Occludin (OCLN), Homo sapiens (entries 1 to 223 of 447)

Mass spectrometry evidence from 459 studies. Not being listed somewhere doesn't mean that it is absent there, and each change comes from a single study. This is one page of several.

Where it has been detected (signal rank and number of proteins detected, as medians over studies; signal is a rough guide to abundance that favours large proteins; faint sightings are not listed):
* Flp-In T-REx 293 cells | #760 of 8300 (1 study)
* induced hepatocytes | #850 of 5900 (1 study)
* SU.86.86 cells | #1200 of 7900 (1 study)
* intestinal organoid monolayers (Homo sapiens with microbial community) | #1200 of 6300 (1 study)
* Calu-3 cells | #1500 of 7400 (2 studies, 1100 to 1900)
* pancreatic cancer cell lines | #1000 of 3500 (1 study)
* QBI-293 cells | #1600 of 7000 (1 study)
* exocrine pancreas | #1500 of 5800 (2 studies, 1300 to 1700)
* H441 cells | #1700 of 7600 (3 studies, 1500 to 2600)
* LPS141 cells | #1700 of 6600 (1 study)
* Caco-2 cells | #1500 of 4500 (5 studies, 750 to 2100)
* pancreas | #1700 of 5400 (2 studies, 1300 to 2100)
* SW1463 cells | #2100 of 8600 (1 study)
* HCT-15 cells | #1800 of 5900 (2 studies, 1600 to 1900)
* ABC-1 cells | #1300 of 3300 (1 study)
* lung | #1500 of 4100 (6 studies, 490 to 3400)
* intestine | #1100 of 2200 (1 study)
* BeWo b30 cells | #1500 of 4000 (1 study)
* NCI-H1568 cells | #2000 of 7200 (1 study)
* mammary epithelial and breast cancer cell lines | #1600 of 4300 (1 study)
* jejunal enterocytes | #1900 of 6200 (1 study)
* SNU-C5 cells (Homo sapiens with Escherichia coli) | #2300 of 9100 (1 study)
* skin organoid epidermis | #2100 of 7100 (1 study)
* T-REx-293 cells | #2100 of 7100 (2 studies, 1500 to 2700)
* Calu-3 cells (Homo sapiens with Severe acute respiratory syndrome coronavirus 2) | #2100 of 7400 (4 studies, 1100 to 2900)
* SNU-C5 cells | #2200 of 8000 (1 study)
* Caco-2 cells (Homo sapiens with Severe acute respiratory syndrome coronavirus 2) | #1800 of 5100 (4 studies, 1500 to 2000)
* H1299 cells | #2200 of 7500 (2 studies, 1500 to 2900)
* embryonic stem cells | #2100 of 7100 (6 studies, 1400 to 5000)
* gastric cancer cell lines | #2200 of 7500 (1 study)
* HPAF-II cells | #1600 of 3800 (2 studies, 1500 to 1600)
* COR-L24 cells | #2400 of 8500 (1 study)
* HaCaT cells | #2200 of 7100 (4 studies, 1700 to 3000)
* TT cells | #2400 of 8100 (1 study)
* HaCaT cells (Homo sapiens with Human alphaherpesvirus 1) | #2000 of 5800 (1 study)
* EBC-1 cells | #2300 of 7100 (1 study)
* Capan-2 cells | #1700 of 3700 (2 studies, 1600 to 1800)
* A431 cells | #2500 of 7900 (3 studies, 1600 to 2600)
* MCF7 and T47D cells | #2400 of 7400 (1 study)
* iPSC-derived cardiomyocytes | #2600 of 8600 (2 studies, 2300 to 2900)
* colorectal cancer organoids | #2200 of 6300 (2 studies, 1900 to 2500)
* MCF-7 cells | #2300 of 6400 (19 studies, middle half 1700 to 2700)
* induced pluripotent stem cells | #2500 of 7300 (17 studies, middle half 1800 to 3000)
* KM12 cells | #2400 of 6700 (1 study)
* ARPE-19 cells | #2700 of 8300 (1 study)
* HEK293 cells | #2400 of 6800 (31 studies, middle half 1900 to 3100)
* colorectal adenoma | #2100 of 5200 (2 studies, 1900 to 2300)
* VCaP cells | #2300 of 6300 (2 studies, 1200 to 3500)
* NCI-H2030 cells | #2300 of 6200 (1 study)
* endometrium | #1800 of 4000 (1 study)
* liver metastasis | #2500 of 7000 (1 study)
* PL45 cells | #1500 of 2500 (1 study)
* hepatocyte-like cells | #1700 of 3300 (1 study)
* Ishikawa cells | #2200 of 5400 (2 studies, 2000 to 2400)
* colon cancer cells | #2400 of 6100 (1 study)
* KYSE-270 cells | #2800 of 8300 (1 study)
* bile duct | #2100 of 4600 (1 study)
* ChiPS4 cells | #1900 of 3900 (1 study)
* hepatocyte spheroids | #1800 of 3400 (2 studies, 1600 to 2000)
* Panc 10.05 cells | #2300 of 5500 (1 study)
* Flp-In 293 cells | #2700 of 7700 (1 study)
* intestinal epithelial cell monolayers | #2300 of 5500 (1 study)
* CHLA-266 cells | #1600 of 2700 (1 study)
* pancreatic duct-like organoids | #2200 of 5200 (2 studies, 1800 to 2700)
* GAMG cells | #2600 of 7000 (2 studies, 1600 to 3600)
* KM12L4a cells | #2400 of 5600 (1 study)
* liver spheroids | #2400 of 5900 (1 study)
* trophectoderm-like cells | #2900 of 8600 (1 study)
* skin | #1900 of 3400 (1 study)
* metastatic pancreatic ductal adenocarcinoma tumor | #2700 of 7000 (1 study)
* prostate tumor orthograft (Homo sapiens with Mus musculus) | #1800 of 3100 (1 study)
* jejunal enteroids | #2600 of 6700 (1 study)
* A549-ACE2 cells | #2600 of 6300 (1 study)
* JHOC-5 cells | #2700 of 6900 (2 studies, 1800 to 3500)
* colon goblet cells | #2600 of 6800 (1 study)
* kidney tubulointerstitium | #2700 of 6800 (1 study)
* HEK293 Flp-In cells | #3000 of 8400 (1 study)
* honeycomb cyst airway | #1900 of 3500 (1 study)
* PANC-1 cells | #2800 of 7200 (4 studies, 2200 to 4000)
* DAOY cells | #2800 of 7000 (1 study)
* bronchial epithelial cells (Homo sapiens with Severe acute respiratory syndrome coronavirus 2) | #2400 of 5400 (1 study)
* OE33 cells | #2200 of 4600 (2 studies, 2100 to 2400)
* kidney tubules | #2300 of 5000 (1 study)
* epithelium overlying fibroblastic foci | #1700 of 2500 (1 study)
* ERα-CALUX cells | #2300 of 4700 (1 study)
* OVCAR-3 cells | #3100 of 8700 (2 studies, 2700 to 3600)
* LS1034 cells | #3000 of 7900 (1 study)
* LNCaP AI cells | #2800 of 6700 (1 study)
* A549-ACE2 cells (Homo sapiens with Severe acute respiratory syndrome coronavirus 2) | #2700 of 6300 (1 study)
* LS180 cells | #3500 of 11000 (1 study)
* BEAS-2B cells | #2500 of 5200 (2 studies, 1700 to 3200)
* HT-1080 cells | #3100 of 8200 (1 study)
* bronchial epithelial cells (Homo sapiens with Severe acute respiratory syndrome-related coronavirus) | #2500 of 5400 (1 study)
* LX-2 cells | #2900 of 7300 (2 studies, 2200 to 3600)
* T47D cells | #2600 of 5900 (3 studies, 2400 to 3100)
* prostate cancer organoids | #2900 of 7100 (1 study)
* MDA-MB-468 cells | #3200 of 8800 (2 studies, 2800 to 3700)
* kidney | #2800 of 6400 (1 study)
* HCT116 cells | #2700 of 6000 (23 studies, middle half 2400 to 3100)
* trophoblast stem cells | #2500 of 5200 (2 studies, 2000 to 3000)
* enteroids | #2800 of 6300 (1 study)
* colorectal tumor | #3200 of 8000 (2 studies, 3100 to 3200)
* H226 cells | #2000 of 3100 (1 study)
* KM12SM cells | #2900 of 6700 (1 study)
* NCI-H292 cells | #2800 of 6000 (1 study)
* DLD-1 cells | #2500 of 4600 (7 studies, 850 to 3100)
* pancreatic cancer cells | #2900 of 6300 (3 studies, 2400 to 3200)
* MIA PaCa-2 cells | #2900 of 6100 (7 studies, 1300 to 3800)
* OV231 cells | #3100 of 7200 (1 study)
* jejunal mucosa | #3000 of 6400 (1 study)
* placenta barrier model | #3200 of 7200 (1 study)
* osteosarcoma cells | #3100 of 7100 (1 study)
* primary hepatocytes | #2800 of 5400 (2 studies, 2300 to 3300)
* prostate cancer cells | #3500 of 8400 (2 studies, 2800 to 4100)
* thyroid gland | #2500 of 4100 (2 studies, 2200 to 2700)
* Huh7 cells | #3300 of 7600 (7 studies, 2400 to 5200)
* GP2d cells | #3000 of 6200 (1 study)
* HepG2 cells | #3300 of 7200 (15 studies, middle half 2900 to 3700)
* BT-549 cells | #2500 of 4100 (2 studies, 2000 to 3000)
* HPAC cells | #3000 of 6100 (1 study)
* colon | #2600 of 4400 (3 studies, 2600 to 4500)
* HEK293T cells | #3100 of 6400 (21 studies, middle half 2300 to 4300)
* EGI-1 cells | #3000 of 5800 (1 study)
* LNCaP cells | #3100 of 6100 (6 studies, 530 to 4900)
* Huh7 cells (Homo sapiens with Severe acute respiratory syndrome coronavirus 2) | #3000 of 5900 (2 studies, 1700 to 4300)
* breast tumor | #2200 of 3200 (1 study)
* HT-29 cells | #3600 of 8300 (4 studies, 2600 to 4100)
* blastocyst | #3000 of 5800 (1 study)
* esophagus | #2700 of 4700 (2 studies, 1900 to 3600)
* SW480 cells | #3400 of 7400 (6 studies, 1800 to 4300)
* HEK293A cells | #2600 of 4400 (1 study)
* VL-17A cells | #3100 of 6100 (1 study)
* pancreatic islets | #3000 of 5800 (2 studies, 1900 to 4100)
* A549 cells (Homo sapiens with Human adenovirus C serotype 5) | #3000 of 5600 (1 study)
* KM12C cells | #3300 of 6800 (1 study)
* DU145 cells | #3200 of 6200 (2 studies, 2600 to 3700)
* A549 cells | #3500 of 7300 (17 studies, middle half 3300 to 4000)
* hepatic progenitor cells | #2300 of 3400 (1 study)
* A2780 cells | #3500 of 7600 (2 studies)
* bronchial epithelial cells | #3000 of 5500 (1 study)
* A1847 cells | #2700 of 4400 (1 study)
* SKOV3-IP1 cells | #3200 of 6300 (1 study)
* NIH:OVCAR-3 cells | #2800 of 4900 (1 study)
* Hep3B2.1-7 cells | #3300 of 6600 (1 study)
* CaOV3 cells | #2900 of 5000 (1 study)
* lung tumor | #3400 of 6800 (2 studies, 3200 to 3500)
* MCF10A cells | #3600 of 7800 (2 studies, 2000 to 5200)
* OV81.2 cells | #3500 of 7200 (1 study)
* OVCAR-8 cells | #3300 of 6300 (2 studies, 3100 to 3500)
* mammary xenograft tumor (Homo sapiens with Mus musculus) | #3700 of 8100 (1 study)
* hepatocytes | #2900 of 4800 (4 studies, 2600 to 3000)
* U2OS cells | #3500 of 7200 (6 studies, 2100 to 4600)
* iPS cells | #3500 of 7100 (2 studies, 2800 to 4300)
* HepAD38 cells | #2800 of 4400 (1 study)
* iPSC-derived cardiomyocyte differentiation culture | #2800 of 4400 (1 study)
* SW620 cells | #3600 of 7200 (2 studies, 3400 to 3800)
* hESC-derived organoids | #3600 of 7200 (1 study)
* BT-474 cells | #3300 of 6100 (3 studies, 2600 to 4800)
* HPNE cells | #3000 of 4900 (1 study)
* AML cells | #3500 of 6600 (1 study)
* PEO1 cells | #3400 of 6300 (1 study)
* liver | #3100 of 5100 (10 studies, middle half 2400 to 3400)
* 22Rv1 cells | #3500 of 6600 (2 studies, 3200 to 3900)
* colon organoids | #3800 of 7500 (1 study)
* ovarian carcinoma | #2900 of 4400 (1 study)
* AsPC-1 cells | #3600 of 6700 (1 study)
* A549 cells (Homo sapiens with Influenza A virus) | #4100 of 8800 (2 studies, 3600 to 4700)
* exocrine pancreas parenchyma | #3400 of 5900 (1 study)
* cultured cancer cells | #4200 of 8300 (1 study)
* AGS cells | #3300 of 5300 (3 studies, 2600 to 3400)
* 293T cells | #4000 of 7600 (1 study)
* stem cell-derived islets | #3200 of 4700 (1 study)
* ovarian tumor | #3900 of 7300 (3 studies, 3500 to 4000)
* patient-derived tumoroids | #3800 of 6600 (1 study)
* pancreatic tumor | #4200 of 8200 (2 studies)
* 293T cells (Homo sapiens with Severe acute respiratory syndrome coronavirus 2) | #4100 of 7600 (1 study)
* BT-20 cells | #4200 of 8100 (1 study)
* A549 cells (Homo sapiens with Severe acute respiratory syndrome coronavirus 2) | #3700 of 6000 (2 studies, 3200 to 4200)
* stem cell-derived cerebral organoids | #3600 of 5600 (1 study)
* LS174T cells | #3300 of 4700 (2 studies, 2400 to 4200)
* transplanted colon organoids | #4000 of 6700 (1 study)
* SK-OV-3 cells | #3400 of 4900 (1 study)
* pluripotent stem cells | #3600 of 5600 (1 study)
* low-grade serous ovarian carcinoma cell lines | #3600 of 5500 (1 study)
* SaOS-2 cells | #3600 of 5400 (2 studies, 2600 to 4600)
* A549 cells (Homo sapiens with Simian adenovirus Y25 with Severe acute respiratory syndrome coronavirus 2) | #3900 of 6400 (1 study)
* RKO cells | #3700 of 5800 (2 studies, 2600 to 4900)
* granulosa cells | #3700 of 5700 (1 study)
* MDA-MB-231 cells | #4000 of 6700 (8 studies, middle half 3200 to 4700)
* fibroblasts | #4300 of 7600 (1 study)
* luminal progenitor cells | #3800 of 5800 (1 study)
* IGROV1 cells | #3600 of 5200 (1 study)
* THP-1 cells | #4000 of 6400 (1 study)
* Jurkat cells | #4300 of 7500 (1 study)
* kidney cortex | #3900 of 6200 (1 study)
* SNU-423 cells | #4100 of 6600 (1 study)
* pancreatic stroma | #3700 of 5300 (1 study)
* Huh7 cells (Homo sapiens with SARS coronavirus) | #4200 of 6500 (1 study)
* HAP1 cells | #4400 of 7200 (6 studies, 3400 to 5500)
* PC-3 cells | #4500 of 7500 (4 studies, 860 to 5700)
* SW1990 cells | #4400 of 7000 (1 study)
* head and neck squamous cell carcinoma tumor | #5100 of 9200 (1 study)
* urothelial cells (Homo sapiens with BK polyomavirus) | #4600 of 7500 (1 study)
* leukemic stem/progenitor cells | #4700 of 7800 (1 study)
* MFM223 and MDA-MB-231 cells | #4500 of 6900 (1 study)
* HMC3 cells | #4900 of 8100 (2 studies)
* urothelial cells | #4800 of 7500 (1 study)
* cerebral organoids | #4700 of 6900 (2 studies, 4000 to 5400)
* NCI-H660 cells | #5600 of 9500 (1 study)
* SK-N-BE(2) cells | #5000 of 7600 (1 study)
* embryoid bodies | #4900 of 7200 (1 study)
* cardiac endothelial cells | #5400 of 8400 (1 study)
* KBM-7 cells | #5200 of 7500 (1 study)
* foreskin fibroblasts | #5600 of 9000 (1 study)
* SK-MEL-28 cells | #6800 of 11000 (1 study)

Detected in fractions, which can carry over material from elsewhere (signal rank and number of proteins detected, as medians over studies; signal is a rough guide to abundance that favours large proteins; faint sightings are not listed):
* HEK293T cells, extracellular vesicles | #220 of 3400 (2 studies, 130 to 320)
* Man-13 embryonic stem cells, culture medium | #190 of 2300 (1 study)
* Caco-2 cells, membranes | #260 of 2600 (1 study)
* Caco-2 cells, extracellular vesicles | #250 of 1700 (1 study)
* A549 cells, early endosomes (Homo sapiens with Influenza A virus) | #660 of 7400 (1 study)
* SK-OV-3 cells, extracellular vesicles | #270 of 1200 (1 study)
* HEK293T cells, lysosomes | #440 of 2700 (1 study)
* HEK293 cells, mitochondria | #590 of 3400 (3 studies, 580 to 630)